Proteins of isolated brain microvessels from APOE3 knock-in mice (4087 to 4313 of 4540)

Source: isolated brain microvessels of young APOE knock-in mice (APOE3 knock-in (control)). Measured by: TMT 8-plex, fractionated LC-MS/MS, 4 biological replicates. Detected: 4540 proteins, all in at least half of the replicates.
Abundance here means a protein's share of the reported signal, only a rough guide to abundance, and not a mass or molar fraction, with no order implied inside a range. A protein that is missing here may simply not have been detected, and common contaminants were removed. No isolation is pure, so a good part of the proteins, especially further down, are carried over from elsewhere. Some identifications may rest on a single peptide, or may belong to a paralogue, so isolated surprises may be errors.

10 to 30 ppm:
gene	protein_name	known_location
Aatf	Protein AATF	nucleus and nucleolus
Abcf3	ATP-binding cassette sub-family F member 3	
Acacb	Acetyl-CoA carboxylase 2	mitochondrion
Acot11	Acyl-coenzyme A thioesterase 11	
Acsf3	Malonate--CoA ligase ACSF3, mitochondrial	mitochondrion
Add2	Beta-adducin	cytoplasm and cytoskeleton
Afg1l	AFG1-like ATPase	mitochondrion
Ago3	Protein argonaute-3	cytoplasm and p-body
Ahnak2	AHNAK nucleoprotein 2	
Aip	AH receptor-interacting protein	cytoplasm
Ak1	Adenylate kinase isoenzyme 1	cytoplasm
Ap1s2	AP complex subunit sigma	
Arfgef1	Brefeldin A-inhibited guanine nucleotide-exchange protein 1	cytoplasm and perinuclear region
Arfrp1	ADP-ribosylation factor-related protein 1	
Ascc3	Activating signal cointegrator 1 complex subunit 3	nucleus and cytoplasm
Atf2	Cyclic AMP-dependent transcription factor ATF-2	nucleus and cytoplasm
Atg7	Ubiquitin-like modifier-activating enzyme ATG7	
Atp1a4	Sodium/potassium-transporting ATPase subunit alpha-4	cell membrane
Atp6v0a2	V-type proton ATPase 116 kDa subunit a 2	cell membrane and endosome membrane
Baalc	Brain and acute leukemia cytoplasmic protein	cytoplasm and synapse
Bloc1s5	Biogenesis of lysosome-related organelles complex 1 subunit 5	
Bmx	Cytoplasmic tyrosine-protein kinase BMX	cytoplasm
Bok	Bcl-2-related ovarian killer protein	mitochondrion and endoplasmic reticulum
Borcs7	BLOC-1-related complex subunit 7	lysosome
Brd2	Bromodomain-containing protein 2	nucleus and chromosome
Cadm2	Cell adhesion molecule 2	cell membrane and synapse
Casc3	Protein CASC3	cytoplasm and perinuclear region
Cd99l2	CD99 antigen-like protein 2	cell membrane and cell junction
Cdc42ep4	Cdc42 effector protein 4	endomembrane system and cytoplasm
Cdk5	Cyclin-dependent kinase 5	nucleus and cytoplasm
Cep112	Centrosomal protein of 112 kDa	cytoplasm and cytoskeleton
Chst14	Carbohydrate sulfotransferase 14	Golgi
Cic	Protein capicua homolog	nucleus
Clcn7	H(+)/Cl(-) exchange transporter 7	lysosome
Cnpy3	Protein canopy homolog 3	endoplasmic reticulum
Cog3	Conserved oligomeric Golgi complex subunit 3	Golgi
Cplx2	Complexin-2	cytoplasm and cytosol
Cpne2	Copine-2	cytoplasm and nucleus
Csnk1g2	Casein kinase I isoform gamma-2	cytoplasm and cell cortex
D17h6s53e	Uncharacterized protein C6orf47 homolog	
Dazap2	DAZ-associated protein 2	cytoplasm and nucleus
Ddhd2	Triacylglycerol hydrolase DDHD2	cytoplasm and cytosol
Dmap1	DNA methyltransferase 1-associated protein 1	nucleus and cytoplasm
Dnajb9	DnaJ homolog subfamily B member 9	endoplasmic reticulum
Dpagt1	UDP-N-acetylglucosamine--dolichyl-phosphate N-acetylglucosaminephosphotransferase	endoplasmic reticulum
Dpy19l1	Protein C-mannosyl-transferase DPY19L1	endoplasmic reticulum
Echdc3	Enoyl-CoA hydratase domain-containing protein 3, mitochondrial	mitochondrion
Edf1	Endothelial differentiation-related factor 1	cytoplasm and nucleus
Eef1akmt4-Ece2	EEF1AKMT4-ECE2 readthrough transcript protein	Golgi and cytoplasmic vesicle
Ei24	Etoposide induced 2.4 mRNA	
Eloc	Elongin-C	nucleus
Env	MLV-related proviral Env polyprotein	virion membrane and cell membrane
Epm2aip1	EPM2A-interacting protein 1	endoplasmic reticulum
Exosc9	Exosome complex component RRP45	cytoplasm and nucleus
Faf1	FAS-associated factor 1	nucleus
Fen1	Flap endonuclease 1	nucleus and nucleolus
Flt4	Vascular endothelial growth factor receptor 3	cell membrane and cytoplasm
Foxf1	Forkhead box protein F1	nucleus
Gabra3	Gamma-aminobutyric acid receptor subunit alpha-3	postsynaptic cell membrane and cell membrane
Gcc1	GRIP and coiled-coil domain-containing protein 1	cytoplasm and Golgi
Gfpt1	Glutamine--fructose-6-phosphate aminotransferase [isomerizing] 1	
Gnaz	Guanine nucleotide-binding protein G(z) subunit alpha	membrane
Gng2	Guanine nucleotide-binding protein G(I)/G(S)/G(O) subunit gamma-2	cell membrane
Gosr2	Golgi SNAP receptor complex member 2	Golgi and endoplasmic reticulum
Grb10	Growth factor receptor-bound protein 10	cytoplasm
Grn	Progranulin	secreted and lysosome
Gstt2	Glutathione S-transferase theta-2	cytoplasm and cytosol
Guk1	Guanylate kinase	photoreceptor inner segment and cytoplasm
Gyg	Glycogenin	
Hbs1l	HBS1-like protein	
Hddc2	5'-deoxynucleotidase HDDC2	
Heatr1	HEAT repeat-containing 1	
Herpud1	Homocysteine-responsive endoplasmic reticulum-resident ubiquitin-like domain member 1 protein	endoplasmic reticulum
Hey1	Basic-helix-loop-helix protein (BHLH)	
Hprt1	Hypoxanthine-guanine phosphoribosyltransferase	cytoplasm
Hscb	Iron-sulfur cluster co-chaperone protein HscB, mitochondrial	
Igsf5	Immunoglobulin superfamily member 5	
Ik	Protein Red	nucleus and nucleoplasm
Il1rap	Interleukin-1 receptor accessory protein	cell membrane and secreted
Inpp5b	Type II inositol 1,4,5-trisphosphate 5-phosphatase	cytoplasm and cytosol
Isca1	Iron-sulfur cluster assembly 1 homolog, mitochondrial	mitochondrion
Itpka	Inositol-trisphosphate 3-kinase A	cytoplasm and cytoskeleton
Kat6a	Histone acetyltransferase KAT6A	nucleus and nucleolus
Kifap3	Kinesin-associated protein 3	
Kpna3	Importin subunit alpha-4	cytoplasm and nucleus
Larp4b	La-related protein 4B	cytoplasm and cytosol
Lgmn	Legumain	lysosome
Loxl3	Lysyl oxidase homolog 3	secreted and extracellular space
Magt1	Magnesium transporter protein 1	
Manf	Mesencephalic astrocyte-derived neurotrophic factor	secreted and endoplasmic reticulum
Mbl2	Mannose-binding protein C	secreted
Mcee	Methylmalonyl CoA epimerase, isoform CRA_c	
Med1	Mediator of RNA polymerase II transcription subunit 1	nucleus
Mff	Mitochondrial fission factor	mitochondrion and peroxisome
Mfsd1	Lysosomal dipeptide transporter MFSD1	lysosome
Mgat2	Alpha-1,6-mannosyl-glycoprotein 2-beta-N-acetylglucosaminyltransferase	Golgi
Mios	GATOR2 complex protein MIOS	lysosome
Mms19	MMS19 nucleotide excision repair protein homolog	nucleus and cytoplasm
Mob1b	MOB kinase activator 1B	cytoplasm and nucleus
Mrpl14	Large ribosomal subunit protein uL14m	mitochondrion
Mrpl24	Large ribosomal subunit protein uL24m	mitochondrion
Mrpl4	Large ribosomal subunit protein uL4m	mitochondrion
Mrs2	Magnesium transporter MRS2 homolog, mitochondrial	mitochondrion
Msh2	DNA mismatch repair protein Msh2	nucleus and chromosome
Mtmr6	Phosphatidylinositol-3,5-bisphosphate 3-phosphatase MTMR6	cytoplasm and endoplasmic reticulum
Mzt2	Mitotic-spindle organizing protein 2	cytoplasm and cytoskeleton
Naa15	N-alpha-acetyltransferase 15, NatA auxiliary subunit	cytoplasm and nucleus
Nacc1	Nucleus accumbens-associated protein 1	nucleus and cytoplasm
Ncan	Neurocan core protein	secreted
Necap2	Adaptin ear-binding coat-associated protein 2	cytoplasmic vesicle and clathrin-coated vesicle membrane
Nelfe	Negative elongation factor E	nucleus and chromosome
Nhp2	H/ACA ribonucleoprotein complex subunit 2	nucleus and nucleolus
Nop16	Nucleolar protein 16	nucleus and nucleolus
Nptxr	Neuronal pentraxin receptor	
Nt5c	5'(3')-deoxyribonucleotidase, cytosolic type	cytoplasm
Nub1	NEDD8 ultimate buster 1	nucleus
Nudt9	ADP-ribose pyrophosphatase, mitochondrial	mitochondrion
Nxt2	NTF2-related export protein 2	nucleus and cytoplasm
Osbpl11	Oxysterol-binding protein-related protein 11	late endosome membrane and Golgi
Ostf1	Osteoclast-stimulating factor 1	cytoplasm
Otof	Otoferlin	cytoplasmic vesicle and secretory vesicle
Parp4	Protein mono-ADP-ribosyltransferase PARP4	cytoplasm and nucleus
Parp9	Protein mono-ADP-ribosyltransferase PARP9	cytoplasm and cytosol
Pawr	PRKC apoptosis WT1 regulator protein	cytoplasm and nucleus
Pcbd2	Pterin-4-alpha-carbinolamine dehydratase 2	
Pdlim1	PDZ and LIM domain protein 1	cytoplasm and cytoskeleton
Pdpr	Pyruvate dehydrogenase phosphatase regulatory subunit, mitochondrial	mitochondrion
Pdrg1	p53 and DNA damage-regulated protein 1	cytoplasm
Perp	p53 apoptosis effector related to PMP-22	cell junction and desmosome
Pex3	Peroxisomal biogenesis factor 3	
Pitpnb	Phosphatidylinositol transfer protein beta isoform	Golgi and endoplasmic reticulum
Pitpnm2	Membrane-associated phosphatidylinositol transfer protein 2	endomembrane system and cytoplasm
Pla2g15	Lysosomal phospholipase A and acyltransferase	secreted and lysosome
Plekhh3	Pleckstrin homology domain-containing family H member 3	
Pold1	DNA polymerase delta catalytic subunit	nucleus
Polk	DNA polymerase kappa	nucleus
Ppp1r18	Phostensin	cytoplasm and cytoskeleton
Ppp2r2d	Serine/threonine-protein phosphatase 2A 55 kDa regulatory subunit B delta isoform	cytoplasm
Ppp2r5c	Serine/threonine-protein phosphatase 2A 56 kDa regulatory subunit gamma isoform	nucleus and chromosome
Ppp4c	Serine/threonine-protein phosphatase 4 catalytic subunit	cytoplasm and nucleus
Ppp4r2	Serine/threonine-protein phosphatase 4 regulatory subunit 2	
Prpsap2	Phosphoribosyl pyrophosphate synthase-associated protein 2	
Psma5	Proteasome subunit alpha type-5	cytoplasm and nucleus
Psmb3	Proteasome subunit beta type-3	cytoplasm and nucleus
Ptprs	Receptor-type tyrosine-protein phosphatase S	cell membrane and cell projection
Rab21	Ras-related protein Rab-21	endoplasmic reticulum and Golgi
Rab23	RAB23, member RAS oncogene family, isoform CRA_a	
Rab3gap2	Rab3 GTPase-activating protein non-catalytic subunit	
Rasa1	RAS p21 protein activator 1	
Rbm7	RNA-binding protein 7	nucleus and nucleoplasm
Rbms1	RNA-binding motif, single-stranded-interacting protein 1	
Rbpj	Recombining binding protein suppressor of hairless	nucleus and cytoplasm
Rbsn	Rabenosyn-5	cell membrane and early endosome membrane
Relch	RAB11-binding protein RELCH	recycling endosome and Golgi
Rgs19	Regulator of G-protein signaling 19	membrane
Rhot1	Mitochondrial Rho GTPase 1	mitochondrion
Rnf13	E3 ubiquitin-protein ligase RNF13	endoplasmic reticulum and late endosome membrane
Rptor	Regulatory-associated protein of mTOR	cytoplasm and lysosome
Rraga	Ras-related GTP-binding protein A	cytoplasm and nucleus
Rragc	Ras-related GTP-binding protein C	cytoplasm and nucleus
Rrp1b	Ribosomal RNA processing protein 1 homolog B	nucleus and nucleolus
Sdf2	Stromal cell-derived factor 2	secreted
Sdhaf4	Succinate dehydrogenase assembly factor 4, mitochondrial	mitochondrion
Sdr39u1	Epimerase family protein SDR39U1	
Sec11a	Signal peptidase complex catalytic subunit SEC11A	endoplasmic reticulum
Selenon	Selenoprotein N	endoplasmic reticulum
Selenoo	Protein adenylyltransferase SelO, mitochondrial	mitochondrion
Sepsecs	O-phosphoseryl-tRNA(Sec) selenium transferase	cytoplasm
Septin6	Septin-6	cytoplasm and cytoskeleton
Shroom2	Protein Shroom2	apical cell membrane and cell junction
Sike1	Suppressor of IKBKE 1	cytoplasm
Sin3b	Paired amphipathic helix protein Sin3b	nucleus
Sirt5	NAD-dependent protein deacylase sirtuin-5, mitochondrial	
Sirt7	NAD-dependent protein deacetylase sirtuin-7	nucleus and nucleolus
Slc13a4	Solute carrier family 13 (Sodium/sulfate symporters), member 4	
Slc13a5	Na(+)/citrate cotransporter	cell membrane
Slc14a1	Urea transporter 1	cell membrane and basolateral cell membrane
Slc35f2	Solute carrier family 35 member F2	membrane
Slc39a10	Zinc transporter ZIP10	cell membrane and apical cell membrane
Slc5a6	Sodium-dependent multivitamin transporter	cell membrane and apical cell membrane
Smc2	Structural maintenance of chromosomes protein 2	nucleus and cytoplasm
Smu1	WD40 repeat-containing protein SMU1	cytoplasm and nucleus
Snap29	Synaptosomal-associated protein 29	cytoplasm and Golgi
Snapin	SNARE-associated protein Snapin	membrane and cytoplasm
Spag7	Sperm-associated antigen 7	nucleus
Spart	Spartin	cytoplasm and midbody
Spon1	Spondin-1	secreted and extracellular space
Srcap	Snf2-related CREBBP activator protein	
Srgap3	SLIT-ROBO Rho GTPase-activating protein 3	
Srp19	Signal recognition particle 19 kDa protein	
Stk10	Serine/threonine-protein kinase 10	cell membrane
Stx1a	Syntaxin-1A	cytoplasmic vesicle and secretory vesicle
Sult1a1	Sulfotransferase 1A1	cytoplasm
Syn1	Synapsin-1	synapse and Golgi
Syn2	Synapsin-2	synapse
Tagap1	T-cell activation GTPase-activating protein 1	
Tamalin	General receptor for phosphoinositides 1-associated scaffold protein	cytoplasm and perinuclear region
Tanc1	Protein TANC1	postsynaptic density
Tbc1d10a	TBC1 domain family member 10A	
Tcf4	Transcription factor 4	
Tecr	Very-long-chain enoyl-CoA reductase	endoplasmic reticulum
Terf2	Telomeric repeat-binding factor 2	nucleus and chromosome
Tha1	L-threonine aldolase	
Thy1	Thy-1 membrane glycoprotein	cell membrane
Tmed8	Protein TMED8	
Tmem165	Putative divalent cation/proton antiporter TMEM165	Golgi
Tmem201	Transmembrane protein 201	nucleus
Tmem205	Transmembrane protein 205	
Tmem33	Transmembrane protein 33	
Tmem68	DGAT1/2-independent enzyme synthesizing storage lipids	endoplasmic reticulum
Tmem70	Transmembrane protein 70, mitochondrial	mitochondrion
Tomm20	Mitochondrial import receptor subunit TOM20 homolog	mitochondrion
Traf5	TNF receptor-associated factor 5	cytoplasm and cytosol
Trim65	E3 ubiquitin-protein ligase TRIM65	cytoplasm
Tubb1	Tubulin beta-1 chain	cytoplasm and cytoskeleton
Tubgcp6	Gamma-tubulin complex component 6	cytoplasm and cytoskeleton
Txndc12	Thioredoxin domain-containing protein 12	endoplasmic reticulum
Ubqln4	Ubiquilin-4	nucleus and cytoplasm
Unc5b	Netrin receptor UNC5B	cell membrane and membrane raft
Usp15	Ubiquitin carboxyl-terminal hydrolase 15	cytoplasm and nucleus
Virma	Protein virilizer homolog	nucleus and nucleoplasm
Vps35l	VPS35 endosomal protein-sorting factor-like	membrane and endosome
Vrk3	Serine/threonine-protein kinase VRK3	nucleus and cytoplasm
Wdr26	WD repeat-containing protein 26	
Zcchc10	Zinc finger CCHC domain-containing protein 10	
Zfp947	Predicted gene, EG210853	
Znf592	Zinc finger protein 592	nucleus